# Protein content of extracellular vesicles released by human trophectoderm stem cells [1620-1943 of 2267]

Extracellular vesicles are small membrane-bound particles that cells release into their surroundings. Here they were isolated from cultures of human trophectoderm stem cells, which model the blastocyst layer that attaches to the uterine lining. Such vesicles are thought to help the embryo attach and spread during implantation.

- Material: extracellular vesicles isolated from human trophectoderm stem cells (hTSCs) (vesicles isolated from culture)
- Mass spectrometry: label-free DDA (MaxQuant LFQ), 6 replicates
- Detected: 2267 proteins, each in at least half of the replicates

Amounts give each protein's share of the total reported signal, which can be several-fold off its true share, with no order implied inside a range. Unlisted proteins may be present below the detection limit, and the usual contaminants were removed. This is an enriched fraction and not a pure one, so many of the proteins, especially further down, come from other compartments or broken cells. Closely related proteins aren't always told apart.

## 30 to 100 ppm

| symbol | name |
| --- | --- |
| ACTR10 | Actin-related protein 10 |
| ADI1 | Acireductone dioxygenase |
| ATP6V0C | V-type proton ATPase 16 kDa proteolipid subunit c |
| COX4I1 | Cytochrome c oxidase subunit 4 isoform 1, mitochondrial |
| CTDSP1 | Protein-serine/threonine phosphatase |
| DIAPH1 | Protein diaphanous homolog 1 |
| GLIPR1 | Glioma pathogenesis-related protein 1 |
| GMPS | GMP synthase [glutamine-hydrolyzing] |
| GSK3B | Glycogen synthase kinase-3 beta |
| HSPB6 | Heat shock protein beta-6 |
| IGFBP5 | Insulin-like growth factor-binding protein 5 |
| IMMT | MICOS complex subunit MIC60 |
| MAPK3 | Mitogen-activated protein kinase 3 |
| NIT2 | Omega-amidase NIT2 |
| NPR2 | Atrial natriuretic peptide receptor 2 |
| PALS1 | Protein PALS1 |
| PPME1 | Protein phosphatase methylesterase 1 |
| PRKCI | Protein kinase C iota type |
| PTRH2 | Peptidyl-tRNA hydrolase 2, mitochondrial |
| RGS17 | Regulator of G-protein signaling 17 |
| RHOB | Rho-related GTP-binding protein RhoB |
| RHOC | Rho-related GTP-binding protein RhoC |
| SCP2 | Sterol carrier protein 2 |
| SNX18 | Sorting nexin-18 |
| SPATS2L | SPATS2-like protein |
| TOMM40 | Mitochondrial import receptor subunit TOM40 homolog |
| TUBG1/TUBG2 | Tubulin gamma-1 chain |
| UBA5 | Ubiquitin-like modifier-activating enzyme 5 |
| VBP1 | Prefoldin subunit 3 |

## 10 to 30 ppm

| gene | description |
| --- | --- |
| AASDHPPT | L-aminoadipate-semialdehyde dehydrogenase-phosphopantetheinyl transferase |
| ABCB6 | ATP-binding cassette sub-family B member 6 |
| ABCF3 | ATP-binding cassette sub-family F member 3 |
| ABHD14B | Putative protein-lysine deacylase ABHD14B |
| ACOT9 | Acyl-coenzyme A thioesterase 9, mitochondrial |
| ACP1 | Low molecular weight phosphotyrosine protein phosphatase |
| ACSS2 | Acetyl-coenzyme A synthetase, cytoplasmic |
| ADAM9 | Disintegrin and metalloproteinase domain-containing protein 9 |
| ADCY3 | Adenylate cyclase type 3 |
| ADPGK | ADP-dependent glucokinase |
| AEBP1 | Adipocyte enhancer-binding protein 1 |
| AGFG1 | Arf-GAP domain and FG repeat-containing protein 1 |
| AHNAK2 | Protein AHNAK2 |
| AIFM2 | Ferroptosis suppressor protein 1 |
| AIP | AH receptor-interacting protein |
| ALAD | Delta-aminolevulinic acid dehydratase |
| ALDH16A1 | Aldehyde dehydrogenase family 16 member A1 |
| ALDH1A1 | Aldehyde dehydrogenase 1A1 |
| AMIGO2 | Amphoterin-induced protein 2 |
| AMPD2 | AMP deaminase 2 |
| ANGPT1 | Angiopoietin-1 |
| APPL2 | DCC-interacting protein 13-beta |
| ARAF | Serine/threonine-protein kinase A-Raf |
| ARAP1 | Arf-GAP with Rho-GAP domain, ANK repeat and PH domain-containing protein 1 |
| ARF5 | ADP-ribosylation factor 5 |
| ARFGAP1 | ADP-ribosylation factor GTPase-activating protein 1 |
| ARFIP1 | Arfaptin-1 |
| ARHGEF10 | Rho guanine nucleotide exchange factor 10 |
| ARHGEF12 | Rho guanine nucleotide exchange factor 12 |
| ARHGEF2 | Rho guanine nucleotide exchange factor 2 |
| ARL2 | ADP-ribosylation factor-like protein 2 |
| ARL6 | ADP-ribosylation factor-like protein 6 |
| ATG3 | Ubiquitin-like-conjugating enzyme ATG3 |
| ATG4B | Cysteine protease ATG4B |
| ATP11A | Phospholipid-transporting ATPase IH |
| ATP6V1C1 | V-type proton ATPase subunit C 1 |
| ATP6V1D | V-type proton ATPase subunit D |
| BIN1 | Myc box-dependent-interacting protein 1 |
| BROX | BRO1 domain-containing protein BROX |
| C2CD5 | C2 domain-containing protein 5 |
| CARM1 | Histone-arginine methyltransferase CARM1 |
| CBL | E3 ubiquitin-protein ligase CBL |
| CBR3 | Carbonyl reductase [NADPH] 3 |
| CC2D1B | Coiled-coil and C2 domain-containing protein 1B |
| CCDC47 | PAT complex subunit CCDC47 |
| CCDC6 | Coiled-coil domain-containing protein 6 |
| CDK17 | Cyclin-dependent kinase 17 |
| CDK5 | Cyclin-dependent kinase 5 |
| CHMP2A | Charged multivesicular body protein 2a |
| CHORDC1 | Cysteine and histidine-rich domain-containing protein 1 |
| CLASP1 | CLIP-associating protein 1 |
| CLTA | Clathrin light chain A |
| CLU | Clusterin |
| CNNM4 | Metal transporter CNNM4 |
| CNOT1 | CCR4-NOT transcription complex subunit 1 |
| COL8A1 | Collagen alpha-1(VIII) chain |
| CRTAP | Cartilage-associated protein |
| CSK | Tyrosine-protein kinase CSK |
| CSNK1D/CSNK1E | Casein kinase I isoform delta |
| CSNK2B | Casein kinase II subunit beta |
| CYCS | Cytochrome c |
| CYFIP2 | Cytoplasmic FMR1-interacting protein 2 |
| DBI | Acyl-CoA-binding protein |
| DGKA | Diacylglycerol kinase alpha |
| DHCR24 | Delta(24)-sterol reductase |
| DIP2C | Disco-interacting protein 2 homolog C |
| DLAT | Dihydrolipoyllysine-residue acetyltransferase component of pyruvate dehydrogenase complex, mitochondrial |
| DLD | Dihydrolipoyl dehydrogenase, mitochondrial |
| DNAAF5 | Dynein axonemal assembly factor 5 |
| DNAJB2 | DnaJ homolog subfamily B member 2 |
| DOCK1 | Dedicator of cytokinesis protein 1 |
| DPM1 | Dolichol-phosphate mannosyltransferase subunit 1 |
| DPP9 | Dipeptidyl peptidase 9 |
| ECHDC1 | Ethylmalonyl-CoA decarboxylase |
| EDC4 | Enhancer of mRNA-decapping protein 4 |
| EIF1AX/EIF1AY | Eukaryotic translation initiation factor 1A, X-chromosomal |
| EIF2B1 | Translation initiation factor eIF2B subunit alpha |
| EIF2B3 | Translation initiation factor eIF2B subunit gamma |
| EIF4E | Eukaryotic translation initiation factor 4E |
| EMILIN1 | EMILIN-1 |
| EML2 | Echinoderm microtubule-associated protein-like 2 |
| EPB41L1 | Band 4.1-like protein 1 |
| EPN2 | Epsin-2 |
| EPS15 | Epidermal growth factor receptor substrate 15 |
| EPS8 | Epidermal growth factor receptor kinase substrate 8 |
| ERAP2 | Endoplasmic reticulum aminopeptidase 2 |
| ERLIN1 | Erlin-1 |
| FADS2 | Acyl-CoA 6-desaturase |
| FARP2 | FERM, ARHGEF and pleckstrin domain-containing protein 2 |
| FAU | Ubiquitin-like FUBI-ribosomal protein eS30 fusion protein |
| FERMT1 | Fermitin family homolog 1 |
| FGF7 | Fibroblast growth factor 7 |
| FHOD1 | FH1/FH2 domain-containing protein 1 |
| FMNL1 | Formin-like protein 1 |
| FMNL3 | Formin-like protein 3 |
| FNTA | Protein farnesyltransferase/geranylgeranyltransferase type-1 subunit alpha |
| FZD6 | Frizzled-6 |
| GAPVD1 | GTPase-activating protein and VPS9 domain-containing protein 1 |
| GBP2 | Guanylate-binding protein 2 |
| GFUS | GDP-L-fucose synthase |
| GLS | Glutaminase kidney isoform, mitochondrial |
| GNPNAT1 | Glucosamine 6-phosphate N-acetyltransferase |
| GPX1 | Glutathione peroxidase 1 |
| GRPEL1 | GrpE protein homolog 1, mitochondrial |
| GSDMD | Gasdermin-D |
| GTPBP1 | GTP-binding protein 1 |
| H6PD | GDH/6PGL endoplasmic bifunctional protein |
| HADH | Hydroxyacyl-coenzyme A dehydrogenase, mitochondrial |
| HECTD1 | E3 ubiquitin-protein ligase HECTD1 |
| HRAS | GTPase HRas |
| IAH1 | Isoamyl acetate-hydrolyzing esterase 1 homolog |
| IARS2 | Isoleucine--tRNA ligase, mitochondrial |
| IFT27 | Intraflagellar transport protein 27 homolog |
| IMPA1 | Inositol monophosphatase 1 |
| ITGA8 | Integrin alpha-8 |
| ITM2C | Integral membrane protein 2C |
| ITPA | Inosine triphosphate pyrophosphatase |
| JAK2 | Tyrosine-protein kinase JAK2 |
| JPT2 | Jupiter microtubule associated homolog 2 |
| KCTD12 | BTB/POZ domain-containing protein KCTD12 |
| KIF2A | Kinesin-like protein KIF2A |
| LAMTOR2 | Ragulator complex protein LAMTOR2 |
| LIFR | Leukemia inhibitory factor receptor |
| LNPEP | Leucyl-cystinyl aminopeptidase |
| LOX | Protein-lysine 6-oxidase |
| LRRC40 | Leucine-rich repeat-containing protein 40 |
| LRRC8D | Volume-regulated anion channel subunit LRRC8D |
| LRSAM1 | E3 ubiquitin-protein ligase LRSAM1 |
| LSM2 | U6 snRNA-associated Sm-like protein LSm2 |
| M6PR | Cation-dependent mannose-6-phosphate receptor |
| MAPK14 | Mitogen-activated protein kinase 14 |
| MAPKAP1 | Target of rapamycin complex 2 subunit MAPKAP1 |
| MAPRE2 | Microtubule-associated protein RP/EB family member 2 |
| MBOAT7 | Membrane-bound acylglycerophosphatidylinositol O-acyltransferase MBOAT7 |
| MESD | LRP chaperone MESD |
| MGST3 | Glutathione S-transferase 3, mitochondrial |
| MPDZ | Multiple PDZ domain protein |
| MRI1 | Methylthioribose-1-phosphate isomerase |
| MTR | Methionine synthase |
| MXRA7 | Matrix-remodeling-associated protein 7 |
| MYO18A | Unconventional myosin-XVIIIa |
| MYO5A | Unconventional myosin-Va |
| NAA25 | N-alpha-acetyltransferase 25, NatB auxiliary subunit |
| NAXE | NAD(P)H-hydrate epimerase |
| NCLN | BOS complex subunit NCLN |
| NDUFA8 | NADH dehydrogenase [ubiquinone] 1 alpha subcomplex subunit 8 |
| NDUFS3 | NADH dehydrogenase [ubiquinone] iron-sulfur protein 3, mitochondrial |
| NDUFS8 | NADH dehydrogenase [ubiquinone] iron-sulfur protein 8, mitochondrial |
| NDUFV1 | NADH dehydrogenase [ubiquinone] flavoprotein 1, mitochondrial |
| NEK9 | Serine/threonine-protein kinase Nek9 |
| NF1 | Neurofibromin |
| NHERF2 | Na(+)/H(+) exchange regulatory cofactor NHE-RF2 |
| NIF3L1 | NIF3-like protein 1 |
| NIPSNAP1 | Protein NipSnap homolog 1 |
| NMI | N-myc-interactor |
| NNT | NAD(P) transhydrogenase, mitochondrial |
| NOTCH3 | Neurogenic locus notch homolog protein 3 |
| NPLOC4 | Nuclear protein localization protein 4 homolog |
| NT5C2 | Cytosolic purine 5'-nucleotidase |
| NUBP2 | Cytosolic Fe-S cluster assembly factor NUBP2 |
| NUCB1 | Nucleobindin-1 |
| NUDCD1 | NudC domain-containing protein 1 |
| NUP93 | Nuclear pore complex protein Nup93 |
| OGDH | 2-oxoglutarate dehydrogenase complex component E1 |
| OPTN | Optineurin |
| OSBP | Oxysterol-binding protein 1 |
| OSMR | Oncostatin-M-specific receptor subunit beta |
| PAIP1 | Polyadenylate-binding protein-interacting protein 1 |
| PCDH18 | Protocadherin-18 |
| PCOLCE | Procollagen C-endopeptidase enhancer 1 |
| PDE12 | 2',5'-phosphodiesterase 12 |
| PDGFC | Platelet-derived growth factor C |
| PDHA1 | Pyruvate dehydrogenase E1 component subunit alpha, somatic form, mitochondrial |
| PDHB | Pyruvate dehydrogenase E1 component subunit beta, mitochondrial |
| PEA15 | Astrocytic phosphoprotein PEA-15 |
| PEF1 | Peflin |
| PGP | Glycerol-3-phosphate phosphatase |
| PHACTR4 | Phosphatase and actin regulator 4 |
| PLAA | Phospholipase A-2-activating protein |
| PLCB1 | 1-phosphatidylinositol 4,5-bisphosphate phosphodiesterase beta-1 |
| PLCG1 | 1-phosphatidylinositol 4,5-bisphosphate phosphodiesterase gamma-1 |
| PLD2 | Phospholipase D2 |
| PLPP3 | Phospholipid phosphatase 3 |
| PLXND1 | Plexin-D1 |
| POFUT2 | GDP-fucose protein O-fucosyltransferase 2 |
| POGLUT3 | Protein O-glucosyltransferase 3 |
| PON2 | Serum paraoxonase/arylesterase 2 |
| POR | NADPH--cytochrome P450 reductase |
| POSTN | Periostin |
| PPM1B | Protein phosphatase 1B |
| PPP1R18 | Phostensin |
| PPP5C | Serine/threonine-protein phosphatase 5 |
| PPP6C | Serine/threonine-protein phosphatase 6 catalytic subunit |
| PRKACB | cAMP-dependent protein kinase catalytic subunit beta |
| PRKAR2B | cAMP-dependent protein kinase type II-beta regulatory subunit |
| PRPF8 | Pre-mRNA-processing-splicing factor 8 |
| PRXL2A | Peroxiredoxin-like 2A |
| PSMB10 | Proteasome subunit beta type-10 |
| PSMD10 | 26S proteasome non-ATPase regulatory subunit 10 |
| PTPRE | Receptor-type tyrosine-protein phosphatase epsilon |
| PTX3 | Pentraxin-related protein PTX3 |
| PURA | Transcriptional activator protein Pur-alpha |
| PURB | Transcriptional regulator protein Pur-beta |
| RAB11FIP5 | Rab11 family-interacting protein 5 |
| RAB12 | Ras-related protein Rab-12 |
| RAB27A | Ras-related protein Rab-27A |
| RAB3GAP2 | Rab3 GTPase-activating protein non-catalytic subunit |
| RAP2A | Ras-related protein Rap-2a |
| RBBP7 | Histone-binding protein RBBP7 |
| RCN2 | Reticulocalbin-2 |
| RELA | Transcription factor p65 |
| RER1 | Protein RER1 |
| RHBDF2 | Inactive rhomboid protein 2 |
| RPL32 | Large ribosomal subunit protein eL32 |
| S100A4 | Protein S100-A4 |
| SARM1 | NAD(+) hydrolase SARM1 |
| SCCPDH | Saccharopine dehydrogenase-like oxidoreductase |
| SDHB | Succinate dehydrogenase [ubiquinone] iron-sulfur subunit, mitochondrial |
| SEC11A | Signal peptidase complex catalytic subunit SEC11A |
| SEC24A | Protein transport protein Sec24A |
| SEC61G | Protein transport protein Sec61 subunit gamma |
| SEL1L | Protein sel-1 homolog 1 |
| SEPTIN10 | Septin-10 |
| SEPTIN6 | Septin-6 |
| SERPINB8 | Serpin B8 |
| SFXN1 | Sideroflexin-1 |
| SH2D4A | SH2 domain-containing protein 4A |
| SHOC2 | Leucine-rich repeat protein SHOC-2 |
| SLC19A1 | Reduced folate transporter |
| SLC1A1 | Excitatory amino acid transporter 3 |
| SLC25A1 | Tricarboxylate transport protein, mitochondrial |
| SLC8A1 | Sodium/calcium exchanger 1 |
| SNX27 | Sorting nexin-27 |
| SNX33 | Sorting nexin-33 |
| SNX6 | Sorting nexin-6 |
| SPCS3 | Signal peptidase complex subunit 3 |
| SPPL2B | Signal peptide peptidase-like 2B |
| SRGAP1 | SLIT-ROBO Rho GTPase-activating protein 1 |
| SRP9 | Signal recognition particle 9 kDa protein |
| SRPRA | Signal recognition particle receptor subunit alpha |
| SRPRB | Signal recognition particle receptor subunit beta |
| STAT6 | Signal transducer and activator of transcription 6 |
| STAU1 | Double-stranded RNA-binding protein Staufen homolog 1 |
| STK4 | Serine/threonine-protein kinase 4 |
| STRA6 | Receptor for retinol uptake STRA6 |
| STXBP6 | Syntaxin-binding protein 6 |
| SUCLG2 | Succinate--CoA ligase [GDP-forming] subunit beta, mitochondrial |
| TARDBP | TAR DNA-binding protein 43 |
| TBC1D10A | TBC1 domain family member 10A |
| TBC1D2 | TBC1 domain family member 2A |
| TBCE | Tubulin-specific chaperone E |
| TCAF1 | TRPM8 channel-associated factor 1 |
| TES | Testin |
| TFPI | Tissue factor pathway inhibitor |
| TIMP2 | Metalloproteinase inhibitor 2 |
| TLN2 | Talin-2 |
| TMED2 | Transmembrane emp24 domain-containing protein 2 |
| TMED4 | Transmembrane emp24 domain-containing protein 4 |
| TMEM222 | Transmembrane protein 222 |
| TMEM263 | Transmembrane protein 263 |
| TNFRSF10A | Tumor necrosis factor receptor superfamily member 10A |
| TNFRSF1A | Tumor necrosis factor receptor superfamily member 1A |
| TOMM34 | Mitochondrial import receptor subunit TOM34 |
| TOMM70 | Mitochondrial import receptor subunit TOM70 |
| TRADD | Tumor necrosis factor receptor type 1-associated DEATH domain protein |
| TRAF7 | E3 ubiquitin-protein ligase TRAF7 |
| TRIP10 | Cdc42-interacting protein 4 |
| TRIP13 | Pachytene checkpoint protein 2 homolog |
| TSNAX | Translin-associated protein X |
| TXLNA | Alpha-taxilin |
| TXNDC12 | Thioredoxin domain-containing protein 12 |
| UBAP2L | Ubiquitin-associated protein 2-like |
| UBASH3B | Ubiquitin-associated and SH3 domain-containing protein B |
| UBE2I | SUMO-conjugating enzyme UBC9 |
| UBE2L6 | Ubiquitin/ISG15-conjugating enzyme E2 L6 |
| UBE2Z | Ubiquitin-conjugating enzyme E2 Z |
| UBQLN2 | Ubiquilin-2 |
| USP10 | Ubiquitin carboxyl-terminal hydrolase 10 |
| USP24 | Ubiquitin carboxyl-terminal hydrolase 24 |
| USP46/USP12 | Ubiquitin carboxyl-terminal hydrolase 46 |
| USP47 | Ubiquitin carboxyl-terminal hydrolase 47 |
| USP7 | Ubiquitin carboxyl-terminal hydrolase 7 |
| VPS13C | Intermembrane lipid transfer protein VPS13C |
| VPS16 | Vacuolar protein sorting-associated protein 16 homolog |
| VPS26B | Vacuolar protein sorting-associated protein 26B |
| VPS37B | Vacuolar protein sorting-associated protein 37B |
| WASHC4 | WASH complex subunit 4 |
| WASHC5 | WASH complex subunit 5 |
| WDR44 | WD repeat-containing protein 44 |
| WDR48 | WD repeat-containing protein 48 |
| WDR77 | Methylosome protein WDR77 |
| XPOT | Exportin-T |
| ZMPSTE24 | CAAX prenyl protease 1 homolog |
| ZPR1 | Zinc finger protein ZPR1 |
| ZW10 | Centromere/kinetochore protein zw10 homolog |